## Proteome of mouse embryonic stem cells after 7 days at 2% versus 20% oxygen

Feeder-free mouse E14 embryonic stem cells in serum and LIF were kept at 2% O2 for a week and compared with cells at 20% O2 by label-free whole-cell proteomics. Prolonged hypoxia acts largely through HIF1α, which shifts metabolism from oxidative phosphorylation toward glycolysis and, in these cells, primes expression of early primitive streak genes.

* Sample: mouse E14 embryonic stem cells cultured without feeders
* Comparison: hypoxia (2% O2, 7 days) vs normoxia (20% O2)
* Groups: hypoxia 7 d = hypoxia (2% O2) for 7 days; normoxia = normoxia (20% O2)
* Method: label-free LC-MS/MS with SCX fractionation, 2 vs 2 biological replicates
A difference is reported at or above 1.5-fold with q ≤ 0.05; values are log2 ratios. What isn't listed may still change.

Of 3560 proteins tested, 50 were higher and 25 lower in “hypoxia 7 d” than in “normoxia”.

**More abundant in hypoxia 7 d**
Phosphoglucomutase-1 (Pgm1): +2.8, 2/2 agree; Annexin A2 (Anxa2): +2.7, 2/2 agree; ATP-dependent 6-phosphofructokinase, platelet type (Pfkp): +2.2, 2/2 agree; Uridine phosphorylase 1 (Upp1): +2.0, 2/2 agree; Prolyl 4-hydroxylase subunit alpha-1 (P4ha1): +1.9, 2/2 agree; Procollagen-lysine,2-oxoglutarate 5-dioxygenase 2 (Plod2): +1.7, 2/2 agree; ATP-dependent 6-phosphofructokinase, liver type (Pfkl): +1.7, 2/2 agree; Fructose-bisphosphate aldolase C (Aldoc): +1.7, 2/2 agree; Triosephosphate isomerase (Tpi1): +1.6, 2/2 agree; Bifunctional epoxide hydrolase 2 (Ephx2): +1.5, 2/2 agree; Insulin-like growth factor 2 mRNA-binding protein 2 (Igf2bp2): +1.4, 2/2 agree; Acyl-CoA dehydrogenase family member 11 (Acad11): +1.3, 2/2 agree; Coiled-coil domain-containing protein 186 (Ccdc186): +1.3, 2/2 agree; ERO1-like protein alpha (Ero1a): +1.3, 2/2 agree; Lysine-specific demethylase 4A (Kdm4a): +1.3, 2/2 agree; Phosphoglycerate kinase 1 (Pgk1): +1.2, 2/2 agree; Lysophosphatidic acid phosphatase type 6 (Acp6): +1.2, 2/2 agree.
Protein FAM162A (Fam162a): +1.1, 2/2 agree; Zinc finger protein 459 (Zfp459): +1.1, 2/2 agree; Lysine-specific demethylase 4C (Kdm4c): +1.1, 2/2 agree; Fructose-bisphosphate aldolase A (Aldoa): +1.1, 2/2 agree; L-lactate dehydrogenase A chain (Ldha): +1.0, 2/2 agree; Zinc finger protein 428 (Znf428): +0.9, 2/2 agree; Inositol 1,4,5-trisphosphate-gated calcium channel ITPR3 (Itpr3): +0.9, 2/2 agree; Galactokinase (Galk1): +0.9, 2/2 agree; Basigin (Bsg): +0.9, 2/2 agree; Beta-hexosaminidase subunit beta (Hexb): +0.9, 2/2 agree; Alanine aminotransferase 2 (Gpt2): +0.9, 2/2 agree; L-lactate dehydrogenase B chain (Ldhb): +0.8, 2/2 agree; Eukaryotic translation initiation factor 4E-binding protein 1 (Eif4ebp1): +0.8, 2/2 agree; DNA polymerase delta catalytic subunit (Pold1): +0.8, 2/2 agree; Amidophosphoribosyltransferase (Ppat): +0.8, 2/2 agree; Serine--tRNA ligase, cytoplasmic (Sars1): +0.8, 2/2 agree; Glucose-6-phosphate isomerase (Gpi): +0.8, 2/2 agree.
Galectin-3 (Lgals3): +0.8, 2/2 agree; DNA polymerase epsilon catalytic subunit A (Pole): +0.8, 2/2 agree; Retinoid-inducible serine carboxypeptidase (Scpep1): +0.8, 2/2 agree; Twinfilin-2 (Twf2): +0.8, 2/2 agree; UDP-glucose 6-dehydrogenase (Ugdh): +0.8, 2/2 agree; DNA polymerase delta subunit 2 (Pold2): +0.8, 2/2 agree; Lysine-specific demethylase 5B (Kdm5b): +0.7, 2/2 agree; Glutathione S-transferase P 1 (Gstp1/Gstp2): +0.7, 2/2 agree; Phosphoserine aminotransferase (Psat1): +0.7, 2/2 agree; Phosphoglycerate mutase 1 (Pgam1): +0.7, 2/2 agree; Elongator complex protein 2 (Elp2): +0.7, 2/2 agree; Delta-1-pyrroline-5-carboxylate synthase (Aldh18a1): +0.7, 2/2 agree; Cystathionine gamma-lyase (Cth): +0.7, 2/2 agree; Glycine dehydrogenase (decarboxylating), mitochondrial (Gldc): +0.6, 2/2 agree; Histone H2A.Z (H2az1/H2az2): +0.6, 2/2 agree; Transferrin receptor protein 1 (Tfrc): +0.6, 2/2 agree.

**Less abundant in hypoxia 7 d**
Syntaxin-5 (Stx5): -1.6, 2/2 agree; Mortality factor 4-like protein 2 (Morf4l2): -1.3, 2/2 agree; Transgelin (Tagln): -1.3, 2/2 agree; MORF4 family-associated protein 1 (Mrfap1): -1.1, 2/2 agree; Ferritin heavy chain (Fth1): -1.1, 2/2 agree; Neugrin (Ngrn): -1.0, 2/2 agree; Methionine synthase (Mtr): -1.0, 2/2 agree; Ephrin type-A receptor 2 (Epha2): -1.0, 2/2 agree; Filamin-C (Flnc): -1.0, 2/2 agree; Glycogen phosphorylase, brain form (Pygb): -1.0, 2/2 agree; Nestin (Nes): -0.9, 2/2 agree; Cell division cycle protein 20 homolog (Cdc20): -0.9, 2/2 agree; Ubiquitin-conjugating enzyme E2 C (Ube2c): -0.9, 2/2 agree; E3 ubiquitin-protein ligase UHRF1 (Uhrf1): -0.9, 2/2 agree; Carbonic anhydrase 2 (Ca2): -0.9, 2/2 agree; Peroxisomal targeting signal 1 receptor (Pex5): -0.9, 2/2 agree; Deoxyhypusine hydroxylase (Dohh): -0.9, 2/2 agree; Zinc finger and SCAN domain-containing protein 10 (Zscan10): -0.8, 2/2 agree; Nucleolar protein 16 (Nop16): -0.7, 2/2 agree; Thioredoxin domain-containing protein 9 (Txndc9): -0.7, 2/2 agree; Small ribosomal subunit protein eS28 (Rps28): -0.7, 2/2 agree; Insulin-like growth factor 2 mRNA-binding protein 3 (Igf2bp3): -0.7, 2/2 agree; Ribosome biogenesis regulatory protein homolog (Rrs1): -0.6, 2/2 agree; Small ribosomal subunit protein uS14 (Rps29): -0.6, 2/2 agree; eIF5-mimic protein 2 (Bzw1): -0.6, 2/2 agree.

The rises are led by glycolytic enzymes (Pgm1, Pfkp, Pfkl, Tpi1, Aldoa, Aldoc, Pgk1, Gpi, Ldha) and hypoxia-inducible proteins such as P4ha1, Plod2, Ero1a, Bsg and Kdm4a/c, generally larger than after two days. Decreases include mitotic and replication-linked proteins (Cdc20, Ube2c, Uhrf1), ribosome biogenesis factors, ferritin heavy chain and the embryonic stem cell factor Zscan10.